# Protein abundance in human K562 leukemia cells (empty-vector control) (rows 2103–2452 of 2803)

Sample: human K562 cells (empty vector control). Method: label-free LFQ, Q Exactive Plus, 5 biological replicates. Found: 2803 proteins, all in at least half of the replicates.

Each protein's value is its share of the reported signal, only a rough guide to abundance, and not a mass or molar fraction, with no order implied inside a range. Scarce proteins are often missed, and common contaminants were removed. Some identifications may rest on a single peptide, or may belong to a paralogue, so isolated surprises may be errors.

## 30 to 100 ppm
ATP-binding cassette sub-family F member 3 (ABCF3)
Abl interactor 1 (ABI1)
3-ketoacyl-CoA thiolase, peroxisomal (ACAA1)
Short/branched chain specific acyl-CoA dehydrogenase, mitochondrial (ACADSB)
Acyl-coenzyme A thioesterase 9, mitochondrial (ACOT9)
Beta-adducin (ADD2)
Gamma-adducin (ADD3)
ADP-ribosylhydrolase ARH3 (ADPRS)
A-kinase anchor protein 8 (AKAP8)
Anaphase-promoting complex subunit 7 (ANAPC7)
AP-2 complex subunit mu (AP2M1)
AP-3 complex subunit delta-1 (AP3D1)
AP-3 complex subunit mu-1 (AP3M1/AP3M2)
Brefeldin A-inhibited guanine nucleotide-exchange protein 1 (ARFGEF1)
Actin-related protein 2/3 complex subunit 3 (ARPC3)
ATPase family AAA domain-containing protein 2 (ATAD2)
Cysteine protease ATG4B (ATG4B)
Sarcoplasmic/endoplasmic reticulum calcium ATPase 3 (ATP2A3)
Plasma membrane calcium-transporting ATPase 1 (ATP2B1/ATP2B2)
BRISC and BRCA1-A complex member 1 (BABAM1)
Apoptosis regulator BAX (BAX)
Branched-chain-amino-acid aminotransferase, mitochondrial (BCAT2)
2-oxoisovalerate dehydrogenase subunit alpha, mitochondrial (BCKDHA)
Mitochondrial chaperone BCS1 (BCS1L)
Ribosome biogenesis protein BMS1 homolog (BMS1)
Biorientation of chromosomes in cell division protein 1-like 1 (BOD1L1/BOD1)
18S rRNA (guanine-N(7))-methyltransferase (BUD23)
Caspase-6 (CASP6)
Coiled-coil domain-containing protein 22 (CCDC22)
Cell division cycle protein 23 homolog (CDC23)
Parafibromin (CDC73)
Cyclin-dependent kinase 9 (CDK9)
CDKN2A-interacting protein (CDKN2AIP)
CUGBP Elav-like family member 1 (CELF1)
Cilia- and flagella-associated protein 298 (CFAP298)
Chromosome alignment-maintaining phosphoprotein 1 (CHAMP1)
Chromodomain-helicase-DNA-binding protein 4 (CHD4)
Protein cholesin (CHLSN)
Chromatin accessibility complex protein 1 (CHRAC1)
Cytosolic iron-sulfur assembly component 2A (CIAO2A)
CLIP-associating protein 1 (CLASP1)
Clustered mitochondria protein homolog (CLUH/PCDHAC2)
2',3'-cyclic-nucleotide 3'-phosphodiesterase (CNP)
Protein canopy homolog 3 (CNPY3)
Collagen alpha-1(XVIII) chain (COL18A1)
Procollagen galactosyltransferase 2 (COLGALT2)
COP9 signalosome complex subunit 7a (COPS7A)
Coronin-7 (CORO7)
Carboxypeptidase D (CPD)
Cleavage and polyadenylation specificity factor subunit 4 (CPSF4)
Cyclic AMP-responsive element-binding protein 1 (CREB1)
Cleavage stimulation factor subunit 2 tau variant (CSTF2T)
Cancer/testis antigen family 45 member A10 (CT45A10/CT45A3/CT45A1/…)
Cytoplasmic tRNA 2-thiolation protein 2 (CTU2)
Cullin-2 (CUL2)
Cytoplasmic FMR1-interacting protein 1 (CYFIP1)
Aspartate--tRNA ligase, mitochondrial (DARS2)
DDB1- and CUL4-associated factor 16 (DCAF16)
Deoxycytidine kinase (DCK)
Deoxycytidylate deaminase (DCTD)
dCTP pyrophosphatase 1 (DCTPP1)
DDRGK domain-containing protein 1 (DDRGK1)
Probable ATP-dependent RNA helicase DDX20 (DDX20)
ATP-dependent RNA helicase DDX50 (DDX50)
Disco-interacting protein 2 homolog B (DIP2B)
DnaJ homolog subfamily C member 2 (DNAJC2)
DnaJ homolog subfamily C member 3 (DNAJC3)
Dedicator of cytokinesis protein 11 (DOCK11)
Dedicator of cytokinesis protein 8 (DOCK8/DOCK7)
Desmoplakin (DSP)
tRNA-dihydrouridine(47) synthase [NAD(P)(+)]-like (DUS3L)
Interferon-induced, double-stranded RNA-activated protein kinase (EIF2AK2)
Eukaryotic translation initiation factor 2D (EIF2D)
EARP and GARP complex-interacting protein 1 (EIPR1)
Zinc phosphodiesterase ELAC protein 2 (ELAC2)
ER membrane protein complex subunit 2 (EMC2)
Endonuclease G, mitochondrial (ENDOG)
Enolase-phosphatase E1 (ENOPH1)
Splicing factor ESS-2 homolog (ESS2)
Exocyst complex component 2 (EXOC2)
F-box only protein 6 (FBXO6)
FH1/FH2 domain-containing protein 1 (FHOD1)
FK506-binding protein 15 (FKBP15)
Tissue alpha-L-fucosidase (FUCA1)
DNA replication complex GINS protein SLD5 (GINS4)
PDZ domain-containing protein GIPC1 (GIPC1)
Beta-galactosidase (GLB1)
Glomulin (GLMN)
Ganglioside GM2 activator (GM2A)
Mannose-1-phosphate guanylyltransferase regulatory subunit alpha (GMPPA)
Guanine nucleotide-binding protein G(i) subunit alpha-2 (GNAI2/GNAI1/GNAO1)
Guanine nucleotide-binding protein G(s) subunit alpha isoforms XLas (GNAS)
G patch domain-containing protein 4 (GPATCH4)
G-patch domain and KOW motifs-containing protein (GPKOW)
General transcription factor IIF subunit 2 (GTF2F2)
General transcription factor IIH subunit 1 (GTF2H1)
General transcription factor 3C polypeptide 2 (GTF3C2)
General transcription factor 3C polypeptide 5 (GTF3C5)
GTP-binding protein 1 (GTPBP1)
Histone H1.10 (H1-10)
Hydroxyacylglutathione hydrolase, mitochondrial (HAGH)
Hepatocyte growth factor-regulated tyrosine kinase substrate (HGS)
Hydroxymethylglutaryl-CoA synthase, cytoplasmic (HMGCS1/HMGCS2)
Heterochromatin protein 1-binding protein 3 (HP1BP3)
10 kDa heat shock protein, mitochondrial (HSPE1-MOB4)
Interferon-induced 35 kDa protein (IFI35)
NF-kappa-B essential modulator (IKBKG)
Integrator complex subunit 3 (INTS3)
Interferon regulatory factor 2-binding protein 1 (IRF2BP1)
IST1 homolog (IST1)
KIF-binding protein (KIFBP)
Importin subunit alpha-4 (KPNA3)
Protein KRI1 homolog (KRI1)
Kinase suppressor of Ras 1 (KSR1)
L-2-hydroxyglutarate dehydrogenase, mitochondrial (L2HGDH)
DNA ligase 3 (LIG3)
Acyl-protein thioesterase 2 (LYPLA2)
Melanoma-associated antigen D2 (MAGED2)
Microtubule-associated protein 1A (MAP1A)
Microtubule-associated protein RP/EB family member 2 (MAPRE2)
Mini-chromosome maintenance complex-binding protein (MCMBP)
Enoyl-[acyl-carrier-protein] reductase, mitochondrial (MECR)
Protein MEMO1 (MEMO1)
7SK snRNA methylphosphate capping enzyme (MEPCE)
Methionine aminopeptidase 1 (METAP1)
eEF1A lysine and N-terminal methyltransferase (METTL13)
N(6)-adenosine-methyltransferase catalytic subunit METTL3 (METTL3)
Corrinoid adenosyltransferase MMAB (MMAB)
MMS19 nucleotide excision repair protein homolog (MMS19)
CDK-activating kinase assembly factor MAT1 (MNAT1)
rRNA methyltransferase 3, mitochondrial (MRM3)
Large ribosomal subunit protein uL13m (MRPL13)
Large ribosomal subunit protein bL9m (MRPL9)
Small ribosomal subunit protein bS16m (MRPS16)
Small ribosomal subunit protein uS2m (MRPS2)
Ribosome-recycling factor, mitochondrial (MRRF)
Cytochrome c oxidase subunit 1 (MT-CO1)
Metastasis-associated protein MTA3 (MTA3)
Mitochondrial carrier homolog 2 (MTCH2)
Nuclear receptor coactivator 5 (NCOA5)
Nuclear receptor corepressor 1 (NCOR1)
NADH dehydrogenase [ubiquinone] 1 alpha subcomplex subunit 5 (NDUFA5)
Protein arginine methyltransferase NDUFAF7, mitochondrial (NDUFAF7)
NADH dehydrogenase [ubiquinone] iron-sulfur protein 6, mitochondrial (NDUFS6)
E3 ubiquitin-protein ligase NEDD4-like (NEDD4L)
Nuclear transcription factor Y subunit gamma (NFYC)
NHL repeat-containing protein 2 (NHLRC2)
60S ribosome subunit biogenesis protein NIP7 homolog (NIP7)
NF-kappa-B-activating protein (NKAP/NKAPL)
NF-kappa-B-repressing factor (NKRF)
Notchless protein homolog 1 (NLE1)
NACHT, LRR and PYD domains-containing protein 2 (NLRP2)
Polynucleotide 5'-hydroxyl-kinase NOL9 (NOL9)
28S rRNA (cytosine-C(5))-methyltransferase (NSUN5/NSUN5P2)
5'-nucleotidase domain-containing protein 1 (NT5DC1)
Cytosolic Fe-S cluster assembly factor NUBP1 (NUBP1)
NudC domain-containing protein 3 (NUDCD3)
Nuclear pore complex protein Nup50 (NUP50)
Nuclear valosin-containing protein-like (NVL)
Nuclear RNA export factor 1 (NXF1)
Protein O-GlcNAcase (OGA)
Prolyl 3-hydroxylase OGFOD1 (OGFOD1)
Poly(A) polymerase alpha (PAPOLA/PAPOLB)
Probable proline--tRNA ligase, mitochondrial (PARS2)
Pterin-4-alpha-carbinolamine dehydratase (PCBD1)
Prenylcysteine oxidase 1 (PCYOX1)
GPI-anchor transamidase component PIGS (PIGS)
Phosphatidylinositol transfer protein alpha isoform (PITPNA)
Pyruvate kinase PKLR (PKLR)
Bifunctional polynucleotide phosphatase/kinase (PNKP)
DNA polymerase delta subunit 2 (POLD2)
DNA-directed RNA polymerase II subunit RPB7 (POLR2G)
DNA-directed RNA polymerase III subunit RPC3 (POLR3C)
POU domain, class 2, transcription factor 1 (POU2F1/POU2F3)
Protein phosphatase 1B (PPM1B)
E3 ubiquitin-protein ligase PPP1R11 (PPP1R11)
Phostensin (PPP1R18)
Protein phosphatase inhibitor 2 family member B (PPP1R2B/PPP1R2)
Serine/threonine-protein phosphatase 4 regulatory subunit 2 (PPP4R2)
Serine/threonine-protein phosphatase 6 regulatory subunit 3 (PPP6R3)
Proline-rich protein PRCC (PRCC)
Lysosomal Pro-X carboxypeptidase (PRCP)
Guanine nucleotide-exchange factor SEC12 (PREB)
cAMP-dependent protein kinase catalytic subunit alpha (PRKACA/PRKACB)
Interferon-inducible double-stranded RNA-dependent protein kinase activator A (PRKRA)
Phosphoribosyl pyrophosphate synthase-associated protein 2 (PRPSAP2)
Peroxiredoxin-like 2A (PRXL2A)
Prostaglandin G/H synthase 1 (PTGS1)
Focal adhesion kinase 1 (PTK2)
Tyrosine-protein phosphatase non-receptor type 12 (PTPN12)
Pumilio homolog 1 (PUM1)
Glycogen phosphorylase, brain form (PYGB)
Glycogen phosphorylase, liver form (PYGL)
Transcriptional regulator QRICH1 (QRICH1)
Rap1 GTPase-GDP dissociation stimulator 1 (RAP1GDS1)
Ras-related protein Rap-2b (RAP2B/RAP2A)
DNA-binding protein REPIN1 (REPIN1)
RalBP1-associated Eps domain-containing protein 1 (REPS1)
RNA exonuclease 4 (REXO4)
Replication factor C subunit 3 (RFC3)
Replication factor C subunit 5 (RFC5)
Regulator of G-protein signaling 10 (RGS10)
Chaperone Ric-8A (RIC8A/RIC8B)
Regulator of microtubule dynamics protein 3 (RMDN3)
Ribonuclease H2 subunit A (RNASEH2A)
Ribonuclease H2 subunit B (RNASEH2B)
E3 ubiquitin-protein ligase BRE1A (RNF20)
Regulatory-associated protein of mTOR (RPTOR)
Arginine/serine-rich coiled-coil protein 2 (RSRC2)
RNA transcription, translation and transport factor protein (RTRAF)
Deoxynucleoside triphosphate triphosphohydrolase SAMHD1 (SAMHD1)
Protein SCAF11 (SCAF11)
SR-related and CTD-associated factor 4 (SCAF4)
Stearoyl-CoA desaturase (SCD)
N-terminal kinase-like protein (SCYL1)
SCY1-like protein 2 (SCYL2)
Signal peptidase complex catalytic subunit SEC11A (SEC11A)
Protein transport protein Sec16A (SEC16A)
Protein sel-1 homolog 1 (SEL1L)
Endophilin-B1 (SH3GLB1)
Shootin-1 (SHTN1)
Neutral amino acid transporter A (SLC1A4)
Ribosome biogenesis protein SLX9 homolog (SLX9)
Mothers against decapentaplegic homolog 2 (SMAD2)
Survival motor neuron protein (SMN1)
Sorting nexin-27 (SNX27)
Suppressor of cytokine signaling 2 (SOCS2)
Signal peptidase complex subunit 1 (SPCS1)
SRSF protein kinase 2 (SRPK2/SRPK3)
STAM-binding protein (STAMBP)
Signal transducer and activator of transcription 2 (STAT2)
E3 ubiquitin-protein ligase CHIP (STUB1)
Transcription elongation factor SPT6 (SUPT6H)
Synapse-associated protein 1 (SYAP1)
Serine/threonine-protein kinase TAO3 (TAOK3)
TBC1 domain family member 15 (TBC1D15)
Tubulin-specific chaperone C (TBCC)
Tubulin-specific chaperone E (TBCE)
Very-long-chain enoyl-CoA reductase (TECR)
Telomere length regulation protein TEL2 homolog (TELO2)
Dimethyladenosine transferase 2, mitochondrial (TFB2M)
THO complex subunit 2 (THOC2)
Cytotoxic granule associated RNA binding protein TIA1 (TIA1)
Mitochondrial import inner membrane translocase subunit Tim29 (TIMM29)
Tight junction protein 1 (TJP1)
Transmembrane 9 superfamily member 3 (TM9SF3)
Transmembrane protein 209 (TMEM209)
Transmembrane protein 263 (TMEM263)
TP53-binding protein 1 (TP53BP1)
Tumor protein D53 (TPD52L1)
Thiopurine S-methyltransferase (TPMT)
tRNA (guanine(26)-N(2))-dimethyltransferase (TRMT1)
tRNA (guanine(37)-N(1))-methyltransferase (TRMT5)
Transient receptor potential cation channel subfamily V member 2 (TRPV2)
Tetratricopeptide repeat protein 4 (TTC4)
TELO2-interacting protein 1 homolog (TTI1)
Ubiquitin-conjugating enzyme E2 E1 (UBE2E1)
Ubiquitin conjugation factor E4 B (UBE4B)
UBX domain-containing protein 6 (UBXN6)
Regulator of nonsense transcripts 3B (UPF3B)
Cytochrome b-c1 complex subunit 6, mitochondrial (UQCRH/UQCRHL)
Something about silencing protein 10 (UTP3)
Protein VAC14 homolog (VAC14)
Vacuolar protein sorting-associated protein 26B (VPS26B)
Vacuolar protein sorting-associated protein 51 homolog (VPS51)
Vacuolar protein sorting-associated protein 53 homolog (VPS53)
pre-mRNA 3' end processing protein WDR33 (WDR33)
WD repeat-containing protein 36 (WDR36)
tRNA (guanine-N(7)-)-methyltransferase non-catalytic subunit WDR4 (WDR4)
Protein archease (ZBTB8OS)
Zinc finger C3HC-type protein 1 (ZC3HC1)
Zinc finger protein 609 (ZNF609)

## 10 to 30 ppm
Alpha- and gamma-adaptin-binding protein p34 (AAGAB)
Acylphosphatase-1 (ACYP1)
Adenosine deaminase (ADA)
Methylmalonate-semialdehyde/malonate-semialdehyde dehydrogenase [acylating], mitochondrial (ALDH6A1)
Ankyrin repeat and KH domain-containing protein 1 (ANKHD1)
Apolipoprotein B receptor (APOBR)
RNA helicase aquarius (AQR)
Rho GTPase-activating protein 18 (ARHGAP18)
Galactosylgalactosylxylosylprotein 3-beta-glucuronosyltransferase 3 (B3GAT3)
Uncharacterized protein C11orf98 (C11orf98)
Coiled-coil domain containing 9 (CCDC9)
Copper chaperone for superoxide dismutase (CCS)
CLIP-associating protein 2 (CLASP2)
Procathepsin L (CTSL)
CWF19-like protein 1 (CWF19L1)
Dihydroorotate dehydrogenase (quinone), mitochondrial (DHODH)
Pre-mRNA-splicing factor ATP-dependent RNA helicase DHX16 (DHX16)
ATP-dependent RNA helicase DHX30 (DHX30)
Docking protein 1 (DOK1)
2-(3-amino-3-carboxypropyl)histidine synthase subunit 2 (DPH2)
D-aminoacyl-tRNA deacylase 1 (DTD1)
EH domain-containing protein 4 (EHD4)
Eukaryotic translation initiation factor 4 gamma 3 (EIF4G3)
Endoplasmic reticulum-Golgi intermediate compartment protein 1 (ERGIC1)
Fanconi anemia group I protein (FANCI)
2-amino-3-ketobutyrate coenzyme A ligase, mitochondrial (GCAT)
Glutamate--cysteine ligase catalytic subunit (GCLC)
Glutamine synthetase (GLUL)
Gephyrin (GPHN)
Haloacid dehalogenase-like hydrolase domain-containing protein 3 (HDHD3)
Hephaestin (HEPH)
Hyaluronan mediated motility receptor (HMMR)
Histone PARylation factor 1 (HPF1)
E3 ubiquitin-protein ligase HUWE1 (HUWE1)
Phosphatidylinositol 3,4,5-trisphosphate 5-phosphatase 2 (INPPL1)
Interferon regulatory factor 3 (IRF3)
Lipid droplet-associated hydrolase (LDAH)
Microtubule-associated protein RP/EB family member 3 (MAPRE3)
Mitofusin-2 (MFN2)
Transport and Golgi organization protein 1 homolog (MIA3)
Multiple myeloma tumor-associated protein 2 (MMTAG2)
Large ribosomal subunit protein mL38 (MRPL38)
NADH dehydrogenase [ubiquinone] 1 beta subcomplex subunit 8, mitochondrial (NDUFB8)
Deaminated glutathione amidase (NIT1)
Omega-amidase NIT2 (NIT2)
Pre-mRNA cleavage complex 2 protein Pcf11 (PCF11)
Protein pelota homolog (PELO)
GPI-anchor transamidase (PIGK)
GPI-anchor transamidase component PIGT (PIGT)
Phosphomevalonate kinase (PMVK)
Serine/threonine-protein phosphatase 4 catalytic subunit (PPP4C)
Lysosomal thioesterase PPT2 (PPT2)
Peptidylprolyl isomerase domain and WD repeat-containing protein 1 (PPWD1)
Protein kinase C alpha type (PRKCA/PRKCG)
Regulation of nuclear pre-mRNA domain-containing protein 2 (RPRD2)
Protein scribble homolog (SCRIB/LRRC1)
Syntenin-1 (SDCBP)
Protein transport protein Sec24A (SEC24A)
Protein transport protein Sec24B (SEC24B)
Sentrin-specific protease 3 (SENP3)
Endophilin-A2 (SH3GL1/SH3GL2)
Electrogenic aspartate/glutamate antiporter SLC25A12, mitochondrial (SLC25A12)
SWI/SNF-related matrix-associated actin-dependent regulator of chromatin subfamily D member 1 (SMARCD1)
Sperm-associated antigen 7 (SPAG7)
Sequestosome-1 (SQSTM1)
Serine/threonine-protein kinase 4 (STK4)
Phosphatidate cytidylyltransferase, mitochondrial (TAMM41)
TBC1 domain family member 5 (TBC1D5)
THO complex subunit 5 (THOC5)
Transducin-like enhancer protein 3 (TLE3/TLE2)
Targeting protein for Xklp2 (TPX2)
Thymidylate synthase (TYMS)
Ubiquitin-conjugating enzyme E2 G1 (UBE2G1)
Ubiquitin-conjugating enzyme E2 S (UBE2S)
U3 small nucleolar RNA-associated protein 4 homolog (UTP4)
WD repeat-containing protein 74 (WDR74)
Pre-mRNA-splicing regulator WTAP (WTAP)
Zinc finger CCHC domain-containing protein 3 (ZCCHC3)